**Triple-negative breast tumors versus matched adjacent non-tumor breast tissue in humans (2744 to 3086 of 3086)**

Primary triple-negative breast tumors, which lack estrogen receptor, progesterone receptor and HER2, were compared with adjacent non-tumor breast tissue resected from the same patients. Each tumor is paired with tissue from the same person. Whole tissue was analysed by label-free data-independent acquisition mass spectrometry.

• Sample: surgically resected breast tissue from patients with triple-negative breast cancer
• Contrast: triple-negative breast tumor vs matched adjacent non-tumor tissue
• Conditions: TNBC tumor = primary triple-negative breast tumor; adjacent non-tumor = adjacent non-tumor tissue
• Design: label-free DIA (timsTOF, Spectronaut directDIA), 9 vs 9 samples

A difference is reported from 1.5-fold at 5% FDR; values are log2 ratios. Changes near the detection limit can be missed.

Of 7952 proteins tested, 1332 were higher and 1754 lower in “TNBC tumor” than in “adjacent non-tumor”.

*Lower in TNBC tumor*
• NRP1 (Neuropilin-1) — -1.0
• RASA4 (Ras GTPase-activating protein 4) — -1.0
• VWA1 (von Willebrand factor A domain-containing protein 1) — -1.0
• USF1 (Upstream stimulatory factor 1) — -1.0
• PCDH1 (Protocadherin-1) — -1.0
• KIRREL1 (Kin of IRRE-like protein 1) — -1.0
• CAND2 (Cullin-associated NEDD8-dissociated protein 2) — -1.0
• RETSAT (All-trans-retinol 13,14-reductase) — -1.0
• NRBP2 (Nuclear receptor-binding protein 2) — -1.0
• TPM2 (Beta tropomyosin isoform) — -1.0
• NOVA1 (RNA-binding protein Nova-1) — -1.0
• PLEKHA7 (Pleckstrin homology domain-containing family A member 7) — -1.0
• KANSL3 (KAT8 regulatory NSL complex subunit 3) — -1.0
• PARVB (Beta-parvin) — -1.0
• TNIP1 (TNFAIP3-interacting protein 1) — -1.0
• WDR35 (WD repeat-containing protein 35) — -1.0
• SERPINA4 (Kallistatin) — -1.0
• C19orf12 (Protein C19orf12) — -1.0
• COX2 (Cytochrome c oxidase subunit 2) — -1.0
• E2F4 (Transcription factor E2F4) — -1.0
• EOGT (EGF domain-specific O-linked N-acetylglucosamine transferase) — -1.0
• ACO1 (Cytoplasmic aconitate hydratase) — -0.9
• HSPBAP1 (HSPB1-associated protein 1) — -0.9
• TBC1D4 (TBC1 domain family member 4) — -0.9
• EHBP1 (EH domain-binding protein 1) — -0.9
• A0A5C2GKB6 (IG c1031_light_IGLV3-10_IGLJ3) — -0.9
• G3V325 (Pentatricopeptide repeat-containing protein 1, mitochondrial) — -0.9
• CYP7B1 (Cytochrome P450 7B1) — -0.9
• CYB5B (Cytochrome b5 type B) — -0.9
• DTNA (Dystrobrevin alpha) — -0.9
• ACOT1 (Acyl-coenzyme A thioesterase 1) — -0.9
• ZFYVE21 (Zinc finger FYVE domain-containing protein 21) — -0.9
• TTC33 (Tetratricopeptide repeat protein 33) — -0.9
• TPPP3 (Tubulin polymerization-promoting protein family member 3) — -0.9
• CHI3L1 (Chitinase-3-like protein 1) — -0.9
• NFIX (Nuclear factor 1 X-type) — -0.9
• LARGE1 (Xylosyl- and glucuronyltransferase LARGE1) — -0.9
• NPTN (Neuroplastin) — -0.9
• PYGL (Glycogen phosphorylase, liver form) — -0.9
• KCTD12 (BTB/POZ domain-containing protein KCTD12) — -0.9
• MZT1 (Mitotic-spindle organizing protein 1) — -0.9
• A0A5C2G1Y8 (IGL c1487_light_IGKV1D-39_IGKJ1) — -0.9
• B7Z539 (cDNA FLJ56954, highly similar to Inter-alpha-trypsin inhibitor heavy chain H1) — -0.9
• VAT1 (Synaptic vesicle membrane protein VAT-1 homolog) — -0.9
• NCOA7 (Nuclear receptor coactivator 7) — -0.9
• ITGB1BP1 (Integrin beta-1-binding protein 1) — -0.9
• IRS1 (Insulin receptor substrate 1) — -0.9
• TMEM119 (Transmembrane protein 119) — -0.9
• MYL6B (Myosin light chain 6B) — -0.9
• GALNT5 (Polypeptide N-acetylgalactosaminyltransferase 5) — -0.9
• EHBP1L1 (EH domain-binding protein 1-like protein 1) — -0.9
• CD163 (Scavenger receptor cysteine-rich type 1 protein M130) — -0.9
• UTRN (Utrophin) — -0.9
• MANSC1 (MANSC domain-containing protein 1) — -0.9
• BCAM (Basal cell adhesion molecule) — -0.9
• A0A384MDZ8 (Alpha-aminoadipic semialdehyde dehydrogenase) — -0.9
• PHGDH (D-3-phosphoglycerate dehydrogenase) — -0.9
• B2R6V9 (Coagulation factor XIII A chain) — -0.9
• UGT1A1 (UDP-glucuronosyltransferase 1A1) — -0.9
• Q6NZY1 (Epididymis secretory sperm binding protein) — -0.9
• VIM (Vimentin) — -0.9
• PODXL (Podocalyxin) — -0.9
• LAMB3 (Laminin subunit beta-3) — -0.9
• H3-7 (H3.7 histone (putative)) — -0.9
• GAS6 (Growth arrest-specific protein 6) — -0.9
• ZDHHC20 (Palmitoyltransferase ZDHHC20) — -0.9
• ADISSP (Adipose-secreted signaling protein) — -0.9
• TNFAIP2 (Tumor necrosis factor alpha-induced protein 2) — -0.9
• TM7SF2 (Delta(14)-sterol reductase TM7SF2) — -0.9
• EI24 (Etoposide-induced protein 2.4 homolog) — -0.9
• PLCB1 (1-phosphatidylinositol 4,5-bisphosphate phosphodiesterase beta-1) — -0.9
• PYGM (Glycogen phosphorylase, muscle form) — -0.9
• MST1 (Hepatocyte growth factor-like protein) — -0.9
• CRISP3 (Cysteine-rich secretory protein 3) — -0.9
• NCAM2 (Neural cell adhesion molecule 2) — -0.9
• KIT (Mast/stem cell growth factor receptor Kit) — -0.9
• PHYKPL (5-phosphohydroxy-L-lysine phospho-lyase) — -0.9
• PLAAT3 (Phospholipase A and acyltransferase 3) — -0.9
• HDGFL3 (Hepatoma-derived growth factor-related protein 3) — -0.9
• Q5EFE5 (Anti-RhD monoclonal T125 gamma1 heavy chain) — -0.9
• B2R582 (cDNA, FLJ92374, highly similar to Homo sapiens C-type lectin domain family 3, member B (CLEC3B), mRNA) — -0.9
• DPY19L3 (Protein C-mannosyl-transferase DPY19L3) — -0.9
• TMEM201 (Transmembrane protein 201) — -0.9
• PRXL2C (Peroxiredoxin-like 2C) — -0.9
• VSNL1 (Visinin-like protein 1) — -0.9
• SCARB1 (Scavenger receptor class B member 1) — -0.9
• SCAI (Protein SCAI) — -0.9
• ANO6 (Anoctamin-6) — -0.9
• GMPR (GMP reductase 1) — -0.9
• MTFR1L (Mitochondrial fission regulator 1-like) — -0.9
• SLMAP (Sarcolemmal membrane-associated protein) — -0.9
• PIR (Pirin) — -0.9
• A8K8B9 (cAMP-dependent protein kinase catalytic subunit alpha) — -0.9
• PLXND1 (Plexin-D1) — -0.9
• TECPR2 (Tectonin beta-propeller repeat-containing protein 2) — -0.9
• SRR (Serine racemase) — -0.9
• RAB3IL1 (Guanine nucleotide exchange factor for Rab-3A) — -0.9
• ALAD (Delta-aminolevulinic acid dehydratase) — -0.8
• BBS7 (BBSome complex member BBS7) — -0.8
• MCF2L (Guanine nucleotide exchange factor DBS) — -0.8
• A0A4P8J6J1 (IgG4_IGHV5-51) — -0.8
• S100A13 (Protein S100-A13) — -0.8
• CHIT1 (Chitotriosidase-1) — -0.8
• TMEM109 (Voltage-gated monoatomic cation channel TMEM109) — -0.8
• LPA (Apolipoprotein(a)) — -0.8
• ACAT1 (Acetyl-CoA acetyltransferase, mitochondrial) — -0.8
• RHOBTB3 (Rho-related BTB domain-containing protein 3) — -0.8
• MORC3 (MORC family CW-type zinc finger protein 3) — -0.8
• GNA12 (Guanine nucleotide-binding protein subunit alpha-12) — -0.8
• GFOD1 (Glucose-fructose oxidoreductase domain-containing protein 1) — -0.8
• ASDURF (ASNSD1 upstream open reading frame protein) — -0.8
• CEP44 (Centrosomal protein of 44 kDa) — -0.8
• ACYP1 (Acylphosphatase-1) — -0.8
• STBD1 (Starch-binding domain-containing protein 1) — -0.8
• PAPPA (Pappalysin-1) — -0.8
• TTC28 (Tetratricopeptide repeat protein 28) — -0.8
• MPEG1 (Macrophage-expressed gene 1 protein) — -0.8
• CPB2 (Carboxypeptidase B2) — -0.8
• COL1A2 (Collagen alpha-2(I) chain) — -0.8
• PRKCA (Protein kinase C alpha) — -0.8
• SPARCL1 (SPARC-like protein 1) — -0.8
• BTN3A1 (Butyrophilin subfamily 3 member A1) — -0.8
• TSPAN14 (Tetraspanin-14) — -0.8
• EML1 (Echinoderm microtubule-associated protein-like 1) — -0.8
• Q53FW8 (Tapasin-related protein) — -0.8
• HYCC1 (Hyccin) — -0.8
• CDC42EP4 (Cdc42 effector protein 4) — -0.8
• NOTCH2 (Neurogenic locus notch homolog protein 2) — -0.8
• SEC11C (Signal peptidase complex catalytic subunit SEC11C) — -0.8
• EXTL2 (Exostosin-like 2) — -0.8
• LPIN2 (Phosphatidate phosphatase LPIN2) — -0.8
• LAMTOR3 (Ragulator complex protein LAMTOR3) — -0.8
• LDHB (L-lactate dehydrogenase B chain) — -0.8
• GYS2 (Glycogen [starch] synthase, liver) — -0.8
• DLST (Dihydrolipoyllysine-residue succinyltransferase component of 2-oxoglutarate dehydrogenase complex, mitochondrial) — -0.8
• CCDC90B (Coiled-coil domain-containing protein 90B, mitochondrial) — -0.8
• PDHX (Dihydrolipoamide acetyltransferase component of pyruvate dehydrogenase complex) — -0.8
• ATP5F1B (ATP synthase F(1) complex subunit beta, mitochondrial) — -0.8
• ANXA5 (Annexin A5) — -0.8
• CFHR1 (Complement factor H-related protein 1) — -0.8
• TMEM43 (Transmembrane protein 43) — -0.8
• DVL2 (Segment polarity protein dishevelled homolog DVL-2) — -0.8
• FGGY (FGGY carbohydrate kinase domain-containing protein) — -0.8
• EPB41L3 (Erythrocyte membrane protein band 4.1 like 3) — -0.8
• CAP2 (Adenylyl cyclase-associated protein 2) — -0.8
• F7 (Coagulation factor VII) — -0.8
• SFXN4 (Sideroflexin-4) — -0.8
• NOL11 (Nucleolar protein 11) — -0.8
• GNAQ (Guanine nucleotide-binding protein G(q) subunit alpha) — -0.8
• INPP1 (Inositol polyphosphate 1-phosphatase) — -0.8
• ANK3 (Ankyrin 3) — -0.8
• CD109 (CD109 antigen) — -0.8
• DSC2 (Desmocollin-2) — -0.8
• EFEMP1 (EGF-containing fibulin-like extracellular matrix protein 1) — -0.8
• FAM234A (Protein FAM234A) — -0.8
• YWHAG (14-3-3 protein gamma) — -0.8
• SHANK3 (SH3 and multiple ankyrin repeat domains protein 3) — -0.8
• CYGB (Cytoglobin) — -0.8
• DHODH (Dihydroorotate dehydrogenase (quinone), mitochondrial) — -0.8
• FABP5 (Fatty acid-binding protein 5) — -0.8
• VKORC1L1 (Vitamin K epoxide reductase complex subunit 1-like protein 1) — -0.8
• RNF7 (RING-box protein 2) — -0.8
• THTPA (Thiamine-triphosphatase) — -0.8
• HSBP1 (Heat shock factor-binding protein 1) — -0.8
• MAP1B (Microtubule-associated protein 1B) — -0.8
• SRCIN1 (SRC kinase signaling inhibitor 1) — -0.8
• LMNB2 (Lamin-B2) — -0.8
• FBXW8 (F-box/WD repeat-containing protein 8) — -0.8
• PIK3IP1 (Phosphoinositide-3-kinase-interacting protein 1) — -0.8
• SLC27A1 (Long-chain fatty acid transport protein 1) — -0.8
• CALCOCO1 (Calcium-binding and coiled-coil domain-containing protein 1) — -0.8
• SGCB (Beta-sarcoglycan) — -0.8
• GNAS (Guanine nucleotide-binding protein G(s) subunit alpha isoforms XLas) — -0.8
• LRRC8C (Volume-regulated anion channel subunit LRRC8C) — -0.8
• ITSN1 (Intersectin-1) — -0.8
• TTC7B (Tetratricopeptide repeat protein 7B) — -0.8
• RRAGC (Ras-related GTP-binding protein C) — -0.8
• TPK1 (Thiamine pyrophosphokinase 1) — -0.8
• ARHGEF6 (Rho guanine nucleotide exchange factor 6) — -0.8
• TAPT1 (Transmembrane anterior posterior transformation protein 1 homolog) — -0.8
• PRDX6 (Peroxiredoxin-6) — -0.8
• ACSS2 (Acetyl-coenzyme A synthetase, cytoplasmic) — -0.7
• FLOT1 (Flotillin-1) — -0.7
• CUL9 (Cullin-9) — -0.7
• NAPRT (Nicotinate phosphoribosyltransferase) — -0.7
• SLC43A3 (Equilibrative nucleobase transporter 1) — -0.7
• GSTP1 (Glutathione S-transferase P) — -0.7
• SARM1 (NAD(+) hydrolase SARM1) — -0.7
• TK2 (Thymidine kinase 2, mitochondrial) — -0.7
• MYLK (Myosin light chain kinase, smooth muscle) — -0.7
• LMNA (Prelamin-A/C) — -0.7
• ARL15 (ADP-ribosylation factor-like protein 15) — -0.7
• CDH3 (Cadherin-3) — -0.7
• MECP2 (Methyl-CpG-binding protein 2) — -0.7
• ISOC1 (Isochorismatase domain-containing protein 1) — -0.7
• PACSIN1 (Protein kinase C and casein kinase substrate in neurons protein 1) — -0.7
• ALDH6A1 (Methylmalonate-semialdehyde/malonate-semialdehyde dehydrogenase [acylating], mitochondrial) — -0.7
• NT5C (5'(3')-deoxyribonucleotidase, cytosolic type) — -0.7
• PARVA (Alpha-parvin) — -0.7
• FBXO4 (F-box only protein 4) — -0.7
• RAB12 (Ras-related protein Rab-12) — -0.7
• ASAP2 (Arf-GAP with SH3 domain, ANK repeat and PH domain-containing protein 2) — -0.7
• PTGR3 (Prostaglandin reductase 3) — -0.7
• SLC25A11 (Mitochondrial 2-oxoglutarate/malate carrier protein) — -0.7
• POMGNT2 (Protein O-linked-mannose beta-1,4-N-acetylglucosaminyltransferase 2) — -0.7
• ERAP1 (Aminopeptidase) — -0.7
• AMPH (Amphiphysin) — -0.7
• WDR24 (GATOR2 complex protein WDR24) — -0.7
• C1QA (Complement C1q subcomponent subunit A) — -0.7
• EHD3 (EH domain-containing protein 3) — -0.7
• COQ5 (2-methoxy-6-polyprenyl-1,4-benzoquinol methylase, mitochondrial) — -0.7
• DCLK1 (Serine/threonine-protein kinase DCLK1) — -0.7
• OGDH (2-oxoglutarate dehydrogenase complex component E1) — -0.7
• SPG7 (Mitochondrial inner membrane m-AAA protease component paraplegin) — -0.7
• ZCCHC3 (Zinc finger CCHC domain-containing protein 3) — -0.7
• RBPMS (RNA-binding protein with multiple splicing) — -0.7
• CAMP (Cathelicidin antimicrobial peptide) — -0.7
• ADCY6 (Adenylate cyclase type 6) — -0.7
• GBE1 (1,4-alpha-glucan-branching enzyme) — -0.7
• LGALS1 (Galectin-1) — -0.7
• SORBS3 (Vinexin) — -0.7
• MAGI1 (Membrane-associated guanylate kinase, WW and PDZ domain-containing protein 1) — -0.7
• TMLHE (Trimethyllysine dioxygenase, mitochondrial) — -0.7
• CRYL1 (Lambda-crystallin homolog) — -0.7
• ACADVL (Very long-chain specific acyl-CoA dehydrogenase, mitochondrial) — -0.7
• GNB1 (Guanine nucleotide-binding protein G(I)/G(S)/G(T) subunit beta-1) — -0.7
• A0A5C2GSJ9 (IG c769_heavy_IGHV3-23_IGHD6-19_IGHJ3) — -0.7
• A8K5F7 (Protein diaphanous homolog 2) — -0.7
• ENDOD1 (Endonuclease domain-containing 1 protein) — -0.7
• FLOT2 (Flotillin) — -0.7
• GNAI2 (Guanine nucleotide-binding protein G(i) subunit alpha-2) — -0.7
• PPM1F (Protein phosphatase 1F) — -0.7
• CYRIA (CYFIP-related Rac1 interactor A) — -0.7
• PPP3R1 (Calcineurin subunit B type 1) — -0.7
• CRELD1 (protein disulfide-isomerase) — -0.7
• TMX4 (Thioredoxin-related transmembrane protein 4) — -0.7
• SLIT2 (Slit homolog 2 protein) — -0.7
• DLAT (Dihydrolipoyllysine-residue acetyltransferase component of pyruvate dehydrogenase complex, mitochondrial) — -0.7
• PLXNB1 (Plexin-B1) — -0.7
• GUCY1A1 (Guanylate cyclase soluble subunit alpha-1) — -0.7
• CYBRD1 (Plasma membrane ascorbate-dependent reductase CYBRD1) — -0.7
• SLC9A6 (Sodium/hydrogen exchanger 6) — -0.7
• HSPA4L (Heat shock 70 kDa protein 4L) — -0.7
• ECH1 (Delta(3,5)-Delta(2,4)-dienoyl-CoA isomerase, mitochondrial) — -0.7
• ATM (Serine-protein kinase ATM) — -0.7
• RHOQ (Rho-related GTP-binding protein RhoQ) — -0.7
• CPQ (Carboxypeptidase Q) — -0.7
• VAMP2 (Vesicle-associated membrane protein 2) — -0.7
• MPP7 (MAGUK p55 subfamily member 7) — -0.7
• PITHD1 (PITH domain-containing protein 1) — -0.7
• PALM2AKAP2 (PALM2-AKAP2 fusion protein) — -0.7
• HRAS (GTPase HRas) — -0.7
• LTC4S (Leukotriene C4 synthase) — -0.7
• NQO2 (Ribosyldihydronicotinamide dehydrogenase [quinone]) — -0.7
• ABHD14B (Putative protein-lysine deacylase ABHD14B) — -0.7
• NR2F2 (COUP transcription factor 2) — -0.7
• ACTR1B (Beta-centractin) — -0.7
• ANKIB1 (Ankyrin repeat and IBR domain-containing protein 1) — -0.7
• ACYP2 (Acylphosphatase-2) — -0.7
• KCTD18 (BTB/POZ domain-containing protein KCTD18) — -0.7
• HADH (Hydroxyacyl-coenzyme A dehydrogenase, mitochondrial) — -0.7
• B7Z1H3 (cDNA FLJ57257, highly similar to Neurotrimin) — -0.7
• LPCAT2 (Lysophosphatidylcholine acyltransferase 2) — -0.7
• GPHN (Gephyrin) — -0.7
• ENPEP (Glutamyl aminopeptidase) — -0.7
• CYB5A (Cytochrome b5) — -0.7
• BCS1L (Mitochondrial chaperone BCS1) — -0.7
• PTPRU (Receptor-type tyrosine-protein phosphatase U) — -0.7
• TACC1 (Transforming acidic coiled-coil-containing protein 1) — -0.7
• DST (Dystonin) — -0.7
• WDR91 (WD repeat-containing protein 91) — -0.7
• ADCK5 (Uncharacterized aarF domain-containing protein kinase 5) — -0.7
• PLCG2 (1-phosphatidylinositol 4,5-bisphosphate phosphodiesterase gamma-2) — -0.7
• MRPS6 (Small ribosomal subunit protein bS6m) — -0.7
• SNX15 (Sorting nexin-15) — -0.7
• GABARAPL2 (Gamma-aminobutyric acid receptor-associated protein-like 2) — -0.7
• CD93 (Complement component C1q receptor) — -0.7
• CPXM2 (Inactive carboxypeptidase-like protein X2) — -0.7
• RIMOC1 (RAB7A-interacting MON1-CCZ1 complex subunit 1) — -0.7
• A0A5C2G0L5 (IGL c2504_light_IGLV2-23_IGLJ3) — -0.7
• SOD1 (Superoxide dismutase [Cu-Zn]) — -0.7
• PRKCB (Protein kinase C beta type) — -0.7
• LRP1 (Prolow-density lipoprotein receptor-related protein 1) — -0.7
• CCDC91 (Coiled-coil domain-containing protein 91) — -0.7
• A0A7S5C0Q5 (IGH c1961_heavy_IGHV4-59B_IGHD3-22_IGHJ3) — -0.7
• TXNDC5 (Thioredoxin domain-containing protein 5) — -0.6
• MDH1 (Malate dehydrogenase, cytoplasmic) — -0.6
• KXD1 (KxDL motif-containing protein 1) — -0.6
• AHNAK (Neuroblast differentiation-associated protein AHNAK) — -0.6
• CRTC1 (CREB-regulated transcription coactivator 1) — -0.6
• EML3 (Echinoderm microtubule-associated protein-like 3) — -0.6
• SPRYD4 (SPRY domain-containing protein 4) — -0.6
• ALDH9A1 (4-trimethylaminobutyraldehyde dehydrogenase) — -0.6
• SLC27A3 (Long-chain fatty acid transport protein 3) — -0.6
• DOCK11 (Dedicator of cytokinesis protein 11) — -0.6
• HNMT (Histamine N-methyltransferase) — -0.6
• SERINC1 (Serine incorporator 1) — -0.6
• ARL2BP (ADP-ribosylation factor-like protein 2-binding protein) — -0.6
• DDI2 (DNA damage inducible 1 homolog 2) — -0.6
• PRCP (Lysosomal Pro-X carboxypeptidase) — -0.6
• YWHAE (14-3-3 protein epsilon) — -0.6
• PTPRA (Receptor-type tyrosine-protein phosphatase alpha) — -0.6
• TPM1 (Tropomyosin 1) — -0.6
• RAB35 (Ras-related protein Rab-35) — -0.6
• TCTN1 (Tectonic-1) — -0.6
• DNASE1L1 (Deoxyribonuclease-1-like 1) — -0.6
• DEPTOR (DEP domain-containing mTOR-interacting protein) — -0.6
• PEAK1 (Inactive tyrosine-protein kinase PEAK1) — -0.6
• PPP1R12C (Protein phosphatase 1 regulatory subunit 12C) — -0.6
• LRCH3 (DISP complex protein LRCH3) — -0.6
• F11 (Coagulation factor XI) — -0.6
• UNC13B (Protein unc-13 homolog B) — -0.6
• ESYT1 (Extended synaptotagmin-1) — -0.6
• COQ9 (Ubiquinone biosynthesis protein COQ9, mitochondrial) — -0.6
• AFAP1L2 (Actin filament-associated protein 1-like 2) — -0.6
• PSMF1 (Proteasome inhibitor PI31 subunit) — -0.6
• NECAP1 (Adaptin ear-binding coat-associated protein 1) — -0.6
• C14orf159 (D-glutamate cyclase, mitochondrial) — -0.6
• IFT172 (Intraflagellar transport protein 172 homolog) — -0.6
• SELENBP1 (Methanethiol oxidase) — -0.6
• EPB41L4B (Band 4.1-like protein 4B) — -0.6
• STX4 (Syntaxin-4) — -0.6
• VCL (Vinculin) — -0.6
• FRZB (Secreted frizzled-related protein 3) — -0.6
• B2M (Beta-2-microglobulin) — -0.6
• YES1 (Tyrosine-protein kinase Yes) — -0.6
• ACAD11 (Acyl-CoA dehydrogenase family member 11) — -0.6
• DAB2 (Disabled homolog 2) — -0.6
• FITM2 (Acyl-coenzyme A diphosphatase FITM2) — -0.6
• SLC1A1 (Excitatory amino acid transporter 3) — -0.6
• ARMCX2 (Armadillo repeat-containing X-linked protein 2) — -0.6
• LETMD1 (LETM1 domain-containing protein 1) — -0.6
• FGL2 (Fibroleukin) — -0.6
• MDK (Midkine) — -0.6
• C2 (Complement C2) — -0.6
• MOB2 (MOB kinase activator 2) — -0.6
• EPS15 (Epidermal growth factor receptor substrate 15) — -0.6
• RARRES2 (Retinoic acid receptor responder protein 2) — -0.6
• PARD3B (Partitioning defective 3 homolog B) — -0.6
• FXN (Frataxin, mitochondrial) — -0.6
• TSPO (Translocator protein) — -0.6
• CNTNAP1 (Contactin-associated protein 1) — -0.6
• SYNE1 (Nesprin-1) — -0.6